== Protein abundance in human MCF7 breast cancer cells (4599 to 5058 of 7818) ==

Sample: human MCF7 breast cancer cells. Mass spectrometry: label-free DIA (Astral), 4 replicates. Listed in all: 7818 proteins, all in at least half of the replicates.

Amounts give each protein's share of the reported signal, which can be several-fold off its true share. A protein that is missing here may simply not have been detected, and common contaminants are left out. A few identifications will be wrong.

Rank,Gene name,Name,Abundance (ppm),Found in
4599,ZNF574,Zinc finger protein 574,13,4/4
4600,MTMR12,Myotubularin-related protein 12,13,4/4
4601,SETDB1,Histone-lysine N-methyltransferase SETDB1,13,4/4
4602,AP4S1,AP-4 complex subunit sigma-1,13,4/4
4603,MTERF4,"Transcription termination factor 4, mitochondrial",13,4/4
4604,SLC26A11,Sodium-independent sulfate anion transporter,13,4/4
4605,NTHL1,Endonuclease III-like protein 1,13,4/4
4606,TMLHE,"Trimethyllysine dioxygenase, mitochondrial",13,4/4
4607,GET1,Guided entry of tail-anchored proteins factor 1,13,4/4
4608,ZNF316,Zinc finger protein 316,13,4/4
4609,MED20,Mediator of RNA polymerase II transcription subunit 20,13,4/4
4610,FRA10AC1,Protein FRA10AC1,13,4/4
4611,TAMM41,"Phosphatidate cytidylyltransferase, mitochondrial",13,4/4
4612,TANC1,Protein TANC1,13,4/4
4613,KTI12,Protein KTI12 homolog,13,4/4
4614,TMEM245,Transmembrane protein 245,13,4/4
4615,VPS41,Vacuolar protein sorting-associated protein 41 homolog,13,4/4
4616,SPAG5,Sperm-associated antigen 5,13,4/4
4617,MBNL3,Muscleblind-like protein 3,13,4/4
4618,ANAPC5,Anaphase-promoting complex subunit 5,13,4/4
4619,ELP6,Elongator complex protein 6,13,4/4
4620,ESRRA,Steroid hormone receptor ERR1,13,3/4
4621,FCRL6,Fc receptor-like protein 6,13,3/4
4622,LRRC20,Leucine-rich repeat-containing protein 20,13,4/4
4623,DMAC2L,"ATP synthase subunit s, mitochondrial",13,4/4
4624,SNX4,Sorting nexin-4,13,4/4
4625,PEX26,Peroxisome assembly protein 26,13,4/4
4626,RICTOR,Rapamycin-insensitive companion of mTOR,13,4/4
4627,SH3KBP1,SH3 domain-containing kinase-binding protein 1,13,4/4
4628,ERI1,3'-5' exoribonuclease 1,13,4/4
4629,SLC7A6,Y+L amino acid transporter 2,13,4/4
4630,PFKFB2,"6-phosphofructo-2-kinase/fructose-2,6-bisphosphatase 2",13,4/4
4631,ZMYND11,Zinc finger MYND domain-containing protein 11,13,4/4
4632,CSNK1G3/CSNK1G1/CSNK1G2,Casein kinase I isoform gamma-3,13,4/4
4633,EIF2AK1,Eukaryotic translation initiation factor 2-alpha kinase 1,13,4/4
4634,TMCC1,Transmembrane and coiled-coil domains protein 1,13,4/4
4635,NAA20,N-alpha-acetyltransferase 20,13,4/4
4636,TMEM201,Transmembrane protein 201,13,4/4
4637,SLC9A6,Sodium/hydrogen exchanger 6,13,4/4
4638,VPS13C,Intermembrane lipid transfer protein VPS13C,13,4/4
4639,UNK,RING finger protein unkempt homolog,13,4/4
4640,ZBTB7B,Zinc finger and BTB domain-containing protein 7B,13,4/4
4641,ANO10,Anoctamin-10,13,4/4
4642,TONSL,Tonsoku-like protein,13,4/4
4643,GMIP,GEM-interacting protein,13,4/4
4644,ABT1,Activator of basal transcription 1,13,4/4
4645,WDR47,WD repeat-containing protein 47,13,4/4
4646,VMA22,Vacuolar ATPase assembly protein VMA22,13,4/4
4647,NSD3,Histone-lysine N-methyltransferase NSD3,13,4/4
4648,KANK2,KN motif and ankyrin repeat domain-containing protein 2,13,4/4
4649,MED4,Mediator of RNA polymerase II transcription subunit 4,13,4/4
4650,SLAIN2,SLAIN motif-containing protein 2,13,4/4
4651,HMGN3,High mobility group nucleosome-binding domain-containing protein 3,13,4/4
4652,SDCBP,Syntenin-1,13,4/4
4653,GPN1,GPN-loop GTPase 1,13,4/4
4654,TRAPPC6B,Trafficking protein particle complex subunit 6B,13,3/4
4655,MICALL1,MICAL-like protein 1,13,4/4
4656,NUMBL,Numb-like protein,13,4/4
4657,TOX4,TOX high mobility group box family member 4,13,4/4
4658,ABCB8,Mitochondrial potassium channel ATP-binding subunit,13,4/4
4659,PWWP2A,PWWP domain-containing protein 2A,13,4/4
4660,GALNS,N-acetylgalactosamine-6-sulfatase,13,4/4
4661,WDR6,tRNA (34-2'-O)-methyltransferase regulator WDR6,13,4/4
4662,TRIM37,E3 ubiquitin-protein ligase TRIM37,13,4/4
4663,PIK3R4,Phosphoinositide 3-kinase regulatory subunit 4,13,4/4
4664,GFER,FAD-linked sulfhydryl oxidase ALR,13,4/4
4665,RABEPK,Rab9 effector protein with kelch motifs,13,4/4
4666,AGAP3,"Arf-GAP with GTPase, ANK repeat and PH domain-containing protein 3",13,4/4
4667,PLEKHA7,Pleckstrin homology domain-containing family A member 7,13,4/4
4668,AFTPH,Aftiphilin,13,4/4
4669,INTS9,Integrator complex subunit 9,13,4/4
4670,UHRF2,E3 ubiquitin-protein ligase UHRF2,13,4/4
4671,CREG1,Protein CREG1,13,4/4
4672,PDCL,Phosducin-like protein,13,4/4
4673,SEPTIN5,Septin-5,13,4/4
4674,PHF3,PHD finger protein 3,13,4/4
4675,FYCO1,FYVE and coiled-coil domain-containing protein 1,13,4/4
4676,PNPLA6,Patatin-like phospholipase domain-containing protein 6,13,4/4
4677,KLRG2,Killer cell lectin-like receptor subfamily G member 2,13,4/4
4678,TMEM164,Transmembrane protein 164,13,4/4
4679,AGRN,Agrin,13,4/4
4680,F8A1,40-kDa huntingtin-associated protein,13,4/4
4681,C5orf22,UPF0489 protein C5orf22,13,4/4
4682,FPGS,"Folylpolyglutamate synthase, mitochondrial",13,4/4
4683,YPEL5,Protein yippee-like 5,13,4/4
4684,TSEN34,tRNA-splicing endonuclease subunit Sen34,13,4/4
4685,SLC39A14,Metal cation symporter ZIP14,13,4/4
4686,ZCCHC9,Zinc finger CCHC domain-containing protein 9,13,4/4
4687,TAF1,Transcription initiation factor TFIID subunit 1,13,4/4
4688,ARHGAP39,Rho GTPase-activating protein 39,13,4/4
4689,TOLLIP,Toll-interacting protein,13,4/4
4690,ARID3A,AT-rich interactive domain-containing protein 3A,13,4/4
4691,TMEM45B,Transmembrane protein 45B,13,4/4
4692,MRS2,"Magnesium transporter MRS2 homolog, mitochondrial",13,4/4
4693,SLC37A4,Glucose-6-phosphate exchanger SLC37A4,13,4/4
4694,ADAM17,Disintegrin and metalloproteinase domain-containing protein 17,13,4/4
4695,SMYD2,N-lysine methyltransferase SMYD2,13,4/4
4696,SPECC1L,Cytospin-A,13,4/4
4697,TMEM238,Transmembrane protein 238,13,4/4
4698,USP16,Ubiquitin carboxyl-terminal hydrolase 16,13,4/4
4699,CYFIP2,Cytoplasmic FMR1-interacting protein 2,13,4/4
4700,HNMT,Histamine N-methyltransferase,13,4/4
4701,KIF20A,Kinesin-like protein KIF20A,12,4/4
4702,NEPRO,Nucleolus and neural progenitor protein,12,4/4
4703,FAM174B,Membrane protein FAM174B,12,4/4
4704,EI24,Etoposide-induced protein 2.4 homolog,12,4/4
4705,TMEM209,Transmembrane protein 209,12,4/4
4706,MED24,Mediator of RNA polymerase II transcription subunit 24,12,4/4
4707,TRIM3,Tripartite motif-containing protein 3,12,4/4
4708,DPH2,2-(3-amino-3-carboxypropyl)histidine synthase subunit 2,12,4/4
4709,TENT4B,Terminal nucleotidyltransferase 4B,12,4/4
4710,TRMU,Mitochondrial tRNA-specific 2-thiouridylase 1,12,4/4
4711,TJAP1,Tight junction-associated protein 1,12,4/4
4712,ACAD8,"Isobutyryl-CoA dehydrogenase, mitochondrial",12,4/4
4713,RAPGEFL1,Rap guanine nucleotide exchange factor-like 1,12,2/4
4714,MAOA,Amine oxidase [flavin-containing] A,12,4/4
4715,MRPL42,Large ribosomal subunit protein mL42,12,4/4
4716,NARS2,Asparaginyl-tRNA synthetase,12,4/4
4717,ATE1,Arginyl-tRNA--protein transferase 1,12,4/4
4718,YIF1B,Protein YIF1B,12,3/4
4719,UTRN,Utrophin,12,4/4
4720,CBLL1,E3 ubiquitin-protein ligase Hakai,12,4/4
4721,GLE1,mRNA export factor GLE1,12,4/4
4722,SLFN5,Schlafen family member 5,12,4/4
4723,WDR81,WD repeat-containing protein 81,12,4/4
4724,OXSM,"3-oxoacyl-[acyl-carrier-protein] synthase, mitochondrial",12,4/4
4725,TASOR,Protein TASOR,12,4/4
4726,RAB4B,Ras-related protein Rab-4B,12,4/4
4727,ATG2B,Autophagy-related protein 2 homolog B,12,4/4
4728,RPAP3,RNA polymerase II-associated protein 3,12,4/4
4729,CHML,Rab proteins geranylgeranyltransferase component A 2,12,4/4
4730,ANKS1A,Ankyrin repeat and SAM domain-containing protein 1A,12,4/4
4731,RBIS,Ribosomal biogenesis factor,12,4/4
4732,GRK6,G protein-coupled receptor kinase 6,12,4/4
4733,DERPC,Decreased expression in renal and prostate cancer protein,12,4/4
4734,CNOT7,CCR4-NOT transcription complex subunit 7,12,4/4
4735,RALBP1,RalA-binding protein 1,12,4/4
4736,CNNM4,Metal transporter CNNM4,12,4/4
4737,ZBTB8OS,Protein archease,12,4/4
4738,CALCOCO2,Calcium-binding and coiled-coil domain-containing protein 2,12,4/4
4739,TXNL4A,Thioredoxin-like protein 4A,12,4/4
4740,CDCA8,Borealin,12,4/4
4741,ODR4,Protein odr-4 homolog,12,4/4
4742,POLG2,DNA polymerase subunit gamma-2,12,4/4
4743,IFT22,Intraflagellar transport protein 22 homolog,12,4/4
4744,KIAA1671,Uncharacterized protein KIAA1671,12,4/4
4745,EPB41,Protein 4.1,12,4/4
4746,MFSD10,Major facilitator superfamily domain-containing protein 10,12,4/4
4747,RPUSD3,Mitochondrial mRNA pseudouridine synthase RPUSD3,12,4/4
4748,AKAP10,"A-kinase anchor protein 10, mitochondrial",12,4/4
4749,ERCC3,General transcription and DNA repair factor IIH helicase/translocase subunit XPB,12,4/4
4750,LMO7,LIM domain only protein 7,12,4/4
4751,TAP1,Antigen peptide transporter 1,12,4/4
4752,ITSN1,Intersectin-1,12,4/4
4753,HSPA13,Heat shock 70 kDa protein 13,12,4/4
4754,CDS2,Phosphatidate cytidylyltransferase 2,12,4/4
4755,IGF2BP2,Insulin-like growth factor 2 mRNA-binding protein 2,12,4/4
4756,IGF1R,Insulin-like growth factor 1 receptor,12,4/4
4757,TAOK2,Serine/threonine-protein kinase TAO2,12,4/4
4758,PLPP2,Phospholipid phosphatase 2,12,4/4
4759,SMG6,Telomerase-binding protein EST1A,12,4/4
4760,ZMYM4,Zinc finger MYM-type protein 4,12,4/4
4761,NOL8,Nucleolar protein 8,12,4/4
4762,CIAO3,Cytosolic iron-sulfur assembly component 3,12,4/4
4763,RBPJ,Recombining binding protein suppressor of hairless,12,4/4
4764,SCUBE2,"Signal peptide, CUB and EGF-like domain-containing protein 2",12,4/4
4765,HPDL,4-hydroxyphenylpyruvate dioxygenase-like protein,12,4/4
4766,ZNRF2,E3 ubiquitin-protein ligase ZNRF2,12,4/4
4767,CCDC88C,Protein Daple,12,4/4
4768,PSMB10,Proteasome subunit beta type-10,12,4/4
4769,COBLL1,Cordon-bleu protein-like 1,12,4/4
4770,SLC20A1,Sodium-dependent phosphate transporter 1,12,4/4
4771,CEP43,Centrosomal protein 43,12,4/4
4772,RNF123,E3 ubiquitin-protein ligase RNF123,12,4/4
4773,CCDC117,Coiled-coil domain-containing protein 117,12,4/4
4774,ZFAND1,AN1-type zinc finger protein 1,12,4/4
4775,CKB,Creatine kinase B-type,12,4/4
4776,TBC1D25,TBC1 domain family member 25,12,4/4
4777,MYO5B,Unconventional myosin-Vb,12,4/4
4778,CRTAP,Cartilage-associated protein,12,4/4
4779,AHNAK2,Protein AHNAK2,12,4/4
4780,NFATC2IP,NFATC2-interacting protein,12,4/4
4781,TMEM165,Putative divalent cation/proton antiporter TMEM165,12,4/4
4782,VPS37A,Vacuolar protein sorting-associated protein 37A,12,4/4
4783,MED15,Mediator of RNA polymerase II transcription subunit 15,12,4/4
4784,PCNT,Pericentrin,12,4/4
4785,ATRN,Attractin,12,4/4
4786,RPAP1,RNA polymerase II-associated protein 1,12,4/4
4787,PPFIA3,Liprin-alpha-3,12,4/4
4788,NDC80,Kinetochore protein NDC80 homolog,12,4/4
4789,CASP2,Caspase-2,12,4/4
4790,PPM1H,Protein phosphatase 1H,12,4/4
4791,TRIM32,E3 ubiquitin-protein ligase TRIM32,12,4/4
4792,ARL15,ADP-ribosylation factor-like protein 15,12,4/4
4793,CHM,Rab proteins geranylgeranyltransferase component A 1,12,4/4
4794,RPUSD2,Pseudouridylate synthase RPUSD2,12,4/4
4795,RMI2,RecQ-mediated genome instability protein 2,12,4/4
4796,TMEM30A,Cell cycle control protein 50A,12,4/4
4797,LIG4,DNA ligase 4,12,4/4
4798,ENDOD1,Endonuclease domain-containing 1 protein,12,4/4
4799,RBKS,Ribokinase,12,4/4
4800,MYO19,Unconventional myosin-XIX,12,4/4
4801,FCSK,L-fucose kinase,12,4/4
4802,MTCL2,Microtubule cross-linking factor 2,12,4/4
4803,AURKA,Aurora kinase A,12,4/4
4804,DDX59,Probable ATP-dependent RNA helicase DDX59,12,4/4
4805,BNIP3,BCL2/adenovirus E1B 19 kDa protein-interacting protein 3,12,4/4
4806,KLF16,Krueppel-like factor 16,12,4/4
4807,TRIOBP,TRIO and F-actin-binding protein,12,4/4
4808,NGLY1,Peptide-N(4)-(N-acetyl-beta-glucosaminyl)asparagine amidase,12,4/4
4809,PPIL3,Peptidyl-prolyl cis-trans isomerase-like 3,12,4/4
4810,ANKLE2,Ankyrin repeat and LEM domain-containing protein 2,12,4/4
4811,ERF,ETS domain-containing transcription factor ERF,12,4/4
4812,CAPN5,Calpain-5,12,4/4
4813,TAF10,Transcription initiation factor TFIID subunit 10,12,4/4
4814,ERBB3,Receptor tyrosine-protein kinase erbB-3,12,4/4
4815,KIF15,Kinesin-like protein KIF15,12,4/4
4816,COQ4,"Ubiquinone biosynthesis protein COQ4 homolog, mitochondrial",12,4/4
4817,TMUB2,Transmembrane and ubiquitin-like domain-containing protein 2,12,4/4
4818,MYO1E,Unconventional myosin-Ie,12,4/4
4819,CFAP298,Cilia- and flagella-associated protein 298,12,4/4
4820,SLC7A6OS,Probable RNA polymerase II nuclear localization protein SLC7A6OS,12,3/4
4821,NUF2,Kinetochore protein Nuf2,12,4/4
4822,RAI1,Retinoic acid-induced protein 1,12,4/4
4823,RANBP10,Ran-binding protein 10,12,4/4
4824,PPP1R13B,Apoptosis-stimulating of p53 protein 1,12,4/4
4825,SNX7,Sorting nexin-7,12,4/4
4826,MED27,Mediator of RNA polymerase II transcription subunit 27,12,4/4
4827,KIF3A,Kinesin-like protein KIF3A,12,4/4
4828,SLC25A40,Mitochondrial glutathione transporter SLC25A40,12,4/4
4829,ARHGEF12,Rho guanine nucleotide exchange factor 12,12,4/4
4830,INTS10,Integrator complex subunit 10,12,4/4
4831,FCHO2,F-BAR domain only protein 2,12,4/4
4832,MIOS,GATOR2 complex protein MIOS,12,4/4
4833,SNX18,Sorting nexin-18,12,4/4
4834,SHOC2,Leucine-rich repeat protein SHOC-2,12,4/4
4835,PQBP1,Polyglutamine-binding protein 1,12,4/4
4836,PI4KA,Phosphatidylinositol 4-kinase alpha,12,4/4
4837,ACAD11,Acyl-CoA dehydrogenase family member 11,12,4/4
4838,GLMN,Glomulin,12,4/4
4839,SLC38A10,Solute carrier family 38 member 10,11,4/4
4840,ARB2A,Cotranscriptional regulator ARB2A,11,4/4
4841,TAF12,Transcription initiation factor TFIID subunit 12,11,4/4
4842,KNSTRN,Small kinetochore-associated protein,11,4/4
4843,SFT2D3,Vesicle transport protein SFT2C,11,4/4
4844,ULK3,Serine/threonine-protein kinase ULK3,11,4/4
4845,EHBP1L1,EH domain-binding protein 1-like protein 1,11,4/4
4846,FKRP,Ribitol 5-phosphate transferase FKRP,11,4/4
4847,PISD,"Phosphatidylserine decarboxylase proenzyme, mitochondrial",11,4/4
4848,HSD17B11,Estradiol 17-beta-dehydrogenase 11,11,4/4
4849,TBPL1,TATA box-binding protein-like 1,11,4/4
4850,UBR1,E3 ubiquitin-protein ligase UBR1,11,4/4
4851,NDUFAF6,"NADH dehydrogenase (ubiquinone) complex I, assembly factor 6",11,4/4
4852,FAM234A,Protein FAM234A,11,4/4
4853,OAS3,2'-5'-oligoadenylate synthase 3,11,4/4
4854,AMMECR1,Nuclear protein AMMECR1,11,3/4
4855,C1orf198,Uncharacterized protein C1orf198,11,4/4
4856,GOLM2,Protein GOLM2,11,4/4
4857,ANKRD39,Ankyrin repeat domain-containing protein 39,11,4/4
4858,LMBRD2,G-protein coupled receptor-associated protein LMBRD2,11,4/4
4859,MSH3,DNA mismatch repair protein Msh3,11,4/4
4860,AP4M1,AP-4 complex subunit mu-1,11,4/4
4861,SLC25A25,Mitochondrial adenyl nucleotide antiporter SLC25A25,11,4/4
4862,TMEM63A,Mechanosensitive cation channel TMEM63A,11,4/4
4863,GPT2,Alanine aminotransferase 2,11,4/4
4864,KCTD3,BTB/POZ domain-containing protein KCTD3,11,4/4
4865,RNASEL,2-5A-dependent ribonuclease,11,4/4
4866,RTN4IP1,"NAD(P)H oxidoreductase RTN4IP1, mitochondrial",11,4/4
4867,PHF8,Histone lysine demethylase PHF8,11,4/4
4868,CDK12,Cyclin-dependent kinase 12,11,4/4
4869,DUSP12,Dual specificity protein phosphatase 12,11,4/4
4870,PRR11,Proline-rich protein 11,11,4/4
4871,KMT2D,Histone-lysine N-methyltransferase 2D,11,4/4
4872,COA5,Cytochrome c oxidase assembly factor 5,11,4/4
4873,ATG101,Autophagy-related protein 101,11,4/4
4874,MOB2,MOB kinase activator 2,11,4/4
4875,CCDC51,Mitochondrial potassium channel,11,3/4
4876,MFSD5,Molybdate-anion transporter,11,3/4
4877,ARRB2,Beta-arrestin-2,11,4/4
4878,GDE1,Glycerophosphodiester phosphodiesterase 1,11,4/4
4879,KCTD9,BTB/POZ domain-containing protein KCTD9,11,4/4
4880,UEVLD,Ubiquitin-conjugating enzyme E2 variant 3,11,4/4
4881,EGLN1,Egl nine homolog 1,11,4/4
4882,DNAJB14,DnaJ homolog subfamily B member 14,11,4/4
4883,MED30,Mediator of RNA polymerase II transcription subunit 30,11,4/4
4884,TCF3,Transcription factor E2-alpha,11,4/4
4885,ZNF428,Zinc finger protein 428,11,4/4
4886,EDEM3,ER degradation-enhancing alpha-mannosidase-like protein 3,11,4/4
4887,STXBP1,Syntaxin-binding protein 1,11,4/4
4888,GPSM1,G-protein-signaling modulator 1,11,4/4
4889,ALG6,"Dolichyl pyrophosphate Man9GlcNAc2 alpha-1,3-glucosyltransferase",11,4/4
4890,USP13,Ubiquitin carboxyl-terminal hydrolase 13,11,4/4
4891,ABCA2,ATP-binding cassette sub-family A member 2,11,4/4
4892,GEMIN8,Gem-associated protein 8,11,4/4
4893,POLR3F,DNA-directed RNA polymerase III subunit RPC6,11,4/4
4894,PHF10,PHD finger protein 10,11,4/4
4895,PIK3C2B,Phosphatidylinositol 4-phosphate 3-kinase C2 domain-containing subunit beta,11,4/4
4896,TAF6L,TAF6-like RNA polymerase II p300/CBP-associated factor-associated factor 65 kDa subunit 6L,11,4/4
4897,SFXN3,Sideroflexin-3,11,4/4
4898,NCAPD3,Condensin-2 complex subunit D3,11,4/4
4899,KDF1,Keratinocyte differentiation factor 1,11,4/4
4900,MAP2K7,Dual specificity mitogen-activated protein kinase kinase 7,11,4/4
4901,MASTL,Serine/threonine-protein kinase greatwall,11,4/4
4902,CDK16,Cyclin-dependent kinase 16,11,4/4
4903,AAK1,AP2-associated protein kinase 1,11,4/4
4904,DENND2D,DENN domain-containing protein 2D,11,4/4
4905,MAEA,E3 ubiquitin-protein transferase MAEA,11,4/4
4906,DNMT3A,DNA (cytosine-5)-methyltransferase 3A,11,4/4
4907,ABLIM1,Actin-binding LIM protein 1,11,4/4
4908,UBL7,Ubiquitin-like protein 7,11,4/4
4909,SSR3,Translocon-associated protein subunit gamma,11,4/4
4910,TRAPPC11,Trafficking protein particle complex subunit 11,11,4/4
4911,SNX15,Sorting nexin-15,11,4/4
4912,NKTR,NK-tumor recognition protein,11,4/4
4913,SH3PXD2B,SH3 and PX domain-containing protein 2B,11,4/4
4914,POLB,DNA polymerase beta,11,4/4
4915,PALM,Paralemmin-1,11,4/4
4916,SCRN3,Secernin-3,11,4/4
4917,STXBP4,Syntaxin-binding protein 4,11,4/4
4918,ARK2N,Protein ARK2N,11,4/4
4919,RBM23,Probable RNA-binding protein 23,11,4/4
4920,HOOK3,Protein Hook homolog 3,11,4/4
4921,LRRC42,Leucine-rich repeat-containing protein 42,11,4/4
4922,TSPAN14,Tetraspanin-14,11,4/4
4923,NME4,"Nucleoside diphosphate kinase, mitochondrial",11,4/4
4924,POLG,DNA polymerase subunit gamma-1,11,4/4
4925,RUNDC1,RUN domain-containing protein 1,11,4/4
4926,UIMC1,BRCA1-A complex subunit RAP80,11,4/4
4927,EEIG2,EEIG family member 2,11,4/4
4928,TDP1,Tyrosyl-DNA phosphodiesterase 1,11,4/4
4929,TRAPPC12,Trafficking protein particle complex subunit 12,11,4/4
4930,BRPF1,Peregrin,11,4/4
4931,RFX5,DNA-binding protein RFX5,11,4/4
4932,XXYLT1,Xyloside xylosyltransferase 1,11,4/4
4933,CHEK2,Serine/threonine-protein kinase Chk2,11,4/4
4934,LGALSL,Galectin-related protein,11,4/4
4935,UQCC5,Ubiquinol-cytochrome c reductase complex assembly factor 5,11,2/4
4936,FAM83D,Protein FAM83D,11,4/4
4937,SAPCD2,Suppressor APC domain-containing protein 2,11,4/4
4938,IGFBP4,Insulin-like growth factor-binding protein 4,11,4/4
4939,PIK3R2,Phosphatidylinositol 3-kinase regulatory subunit beta,11,4/4
4940,VARS2,"Valine--tRNA ligase, mitochondrial",11,4/4
4941,HECTD3,E3 ubiquitin-protein ligase HECTD3,11,4/4
4942,RNF185,E3 ubiquitin-protein ligase RNF185,11,4/4
4943,TRIM4,E3 ubiquitin-protein ligase TRIM4,11,4/4
4944,HELZ,Probable helicase with zinc finger domain,11,4/4
4945,STK25,Serine/threonine-protein kinase 25,11,4/4
4946,RAB19,Ras-related protein Rab-19,11,4/4
4947,IFI35,Interferon-induced 35 kDa protein,11,4/4
4948,CELSR2,Cadherin EGF LAG seven-pass G-type receptor 2,11,4/4
4949,UTP25,U3 small nucleolar RNA-associated protein 25 homolog,11,4/4
4950,ELMOD2,ELMO domain-containing protein 2,11,4/4
4951,SOS1,Son of sevenless homolog 1,11,4/4
4952,PTPRJ,Receptor-type tyrosine-protein phosphatase eta,11,4/4
4953,USE1,Vesicle transport protein USE1,11,4/4
4954,C6orf89,Bombesin receptor-activated protein C6orf89,11,4/4
4955,DPY19L4,Probable C-mannosyltransferase DPY19L4,11,4/4
4956,ITPRID2,Protein ITPRID2,11,4/4
4957,DSN1,Kinetochore-associated protein DSN1 homolog,11,4/4
4958,SLC16A1,Monocarboxylate transporter 1,11,4/4
4959,DNAJB4,DnaJ homolog subfamily B member 4,11,4/4
4960,RPTOR,Regulatory-associated protein of mTOR,11,4/4
4961,NEDD1,Protein NEDD1,11,4/4
4962,MTIF3,"Translation initiation factor IF-3, mitochondrial",11,4/4
4963,ZNF830,Zinc finger protein 830,11,4/4
4964,PCM1,Pericentriolar material 1 protein,11,4/4
4965,DNASE1L2,Deoxyribonuclease-1-like 2,11,4/4
4966,PFDN1,Prefoldin subunit 1,11,4/4
4967,GALK2,N-acetylgalactosamine kinase,11,3/4
4968,FARP2,"FERM, ARHGEF and pleckstrin domain-containing protein 2",11,4/4
4969,FOXP1,Forkhead box protein P1,11,4/4
4970,PARG,Poly(ADP-ribose) glycohydrolase,11,4/4
4971,AGPAT5,1-acyl-sn-glycerol-3-phosphate acyltransferase epsilon,11,4/4
4972,TTI2,TELO2-interacting protein 2,11,4/4
4973,PALS2,Protein PALS2,11,4/4
4974,RFK,Riboflavin kinase,11,4/4
4975,PPP6R2,Serine/threonine-protein phosphatase 6 regulatory subunit 2,11,4/4
4976,POLE2,DNA polymerase epsilon subunit 2,11,4/4
4977,STEEP1,STING ER exit protein,11,4/4
4978,PAPOLG,Poly(A) polymerase gamma,11,4/4
4979,PDXP,Chronophin,11,4/4
4980,ISG20L2,Interferon-stimulated 20 kDa exonuclease-like 2,11,4/4
4981,ABCC1,Multidrug resistance-associated protein 1,11,4/4
4982,INCENP,Inner centromere protein,11,4/4
4983,PPP3CB,Serine/threonine-protein phosphatase 2B catalytic subunit beta isoform,11,4/4
4984,NCK2,Cytoplasmic protein NCK2,11,4/4
4985,MORC3,MORC family CW-type zinc finger protein 3,11,4/4
4986,CPD,Carboxypeptidase D,11,4/4
4987,B3GLCT,"Beta-1,3-glucosyltransferase",11,4/4
4988,AFAP1,Actin filament-associated protein 1,11,4/4
4989,CNOT11,CCR4-NOT transcription complex subunit 11,11,4/4
4990,SULF2,Extracellular sulfatase Sulf-2,11,4/4
4991,SIRT2,NAD-dependent protein deacetylase sirtuin-2,11,4/4
4992,SLC25A16,Solute carrier family 25 member 16,11,4/4
4993,ZC3H7B,Zinc finger CCCH domain-containing protein 7B,11,4/4
4994,SULT1A3/SULT1A4,Sulfotransferase 1A3,10,4/4
4995,NCAM2,Neural cell adhesion molecule 2,10,4/4
4996,RAB2B,Ras-related protein Rab-2B,10,4/4
4997,TEX2,Testis-expressed protein 2,10,4/4
4998,ZNF768,Zinc finger protein 768,10,4/4
4999,ARHGEF17,Rho guanine nucleotide exchange factor 17,10,4/4
5000,FDX2,"Ferredoxin-2, mitochondrial",10,4/4
5001,MBOAT2,Membrane-bound glycerophospholipid O-acyltransferase 2,10,4/4
5002,SLC39A11,Zinc transporter ZIP11,10,4/4
5003,KCNAB2,Voltage-gated potassium channel subunit beta-2,10,4/4
5004,BTBD10,BTB/POZ domain-containing protein 10,10,4/4
5005,SIGIRR,Single Ig IL-1-related receptor,10,4/4
5006,PLSCR3,Phospholipid scramblase 3,10,4/4
5007,CTTNBP2NL,CTTNBP2 N-terminal-like protein,10,4/4
5008,AMFR,E3 ubiquitin-protein ligase AMFR,10,4/4
5009,MAD2L1BP,MAD2L1-binding protein,10,3/4
5010,TMEM167B,Protein kish-B,10,4/4
5011,MON1B,Vacuolar fusion protein MON1 homolog B,10,4/4
5012,NR2C2,Nuclear receptor subfamily 2 group C member 2,10,4/4
5013,INTS4,Integrator complex subunit 4,10,4/4
5014,MAN1A1,"Mannosyl-oligosaccharide 1,2-alpha-mannosidase IA",10,4/4
5015,WDR91,WD repeat-containing protein 91,10,4/4
5016,MCOLN3,Mucolipin-3,10,3/4
5017,CIZ1,Cip1-interacting zinc finger protein,10,4/4
5018,IFT81,Intraflagellar transport protein 81 homolog,10,3/4
5019,FAM20B,Glycosaminoglycan xylosylkinase,10,4/4
5020,C18orf21,UPF0711 protein C18orf21,10,4/4
5021,ITM2B,Integral membrane protein 2B,10,3/4
5022,ARSF/ARSL/ARSD/…,Arylsulfatase F,10,3/4
5023,HMG20B,SWI/SNF-related matrix-associated actin-dependent regulator of chromatin subfamily E member 1-related,10,4/4
5024,GUF1,"Translation factor GUF1, mitochondrial",10,4/4
5025,DOCK8,Dedicator of cytokinesis protein 8,10,4/4
5026,RALGAPA1,Ral GTPase-activating protein subunit alpha-1,10,4/4
5027,TUT7,Terminal uridylyltransferase 7,10,4/4
5028,TBC1D13,TBC1 domain family member 13,10,4/4
5029,CTU1,Cytoplasmic tRNA 2-thiolation protein 1,10,4/4
5030,SMAD3,Mothers against decapentaplegic homolog 3,10,4/4
5031,SELENOS,Selenoprotein S,10,4/4
5032,C1orf226,Uncharacterized protein C1orf226,10,4/4
5033,TFB1M,"Dimethyladenosine transferase 1, mitochondrial",10,4/4
5034,EFHD1,EF-hand domain-containing protein D1,10,4/4
5035,ZNF609,Zinc finger protein 609,10,4/4
5036,MICOS10,MICOS complex subunit MIC10,10,3/4
5037,PAK1,Serine/threonine-protein kinase PAK 1,10,4/4
5038,HPS6,BLOC-2 complex member HPS6,10,4/4
5039,BRAF,Serine/threonine-protein kinase B-raf,10,4/4
5040,BLOC1S3,Biogenesis of lysosome-related organelles complex 1 subunit 3,10,4/4
5041,IPO8,Importin-8,10,4/4
5042,CTU2,Cytoplasmic tRNA 2-thiolation protein 2,10,3/4
5043,PIK3R1,Phosphatidylinositol 3-kinase regulatory subunit alpha,10,4/4
5044,FAM210A,Protein FAM210A,10,4/4
5045,GSE1,Genetic suppressor element 1,10,4/4
5046,CDKN2AIP,CDKN2A-interacting protein,10,4/4
5047,ELAPOR2,Endosome/lysosome-associated apoptosis and autophagy regulator family member 2,10,4/4
5048,RAB6B,Ras-related protein Rab-6B,10,3/4
5049,DMTN,Dematin,10,3/4
5050,ZYG11B,Protein zyg-11 homolog B,10,4/4
5051,HERC2,E3 ubiquitin-protein ligase HERC2,10,4/4
5052,LTV1,Protein LTV1 homolog,10,4/4
5053,EMSY,BRCA2-interacting transcriptional repressor EMSY,10,4/4
5054,PICK1,PRKCA-binding protein,10,4/4
5055,FAIM,Fas apoptotic inhibitory molecule 1,10,4/4
5056,GXYLT1,Glucoside xylosyltransferase 1,10,4/4
5057,KDSR,3-ketodihydrosphingosine reductase,10,4/4
5058,FN1,Fibronectin,10,4/4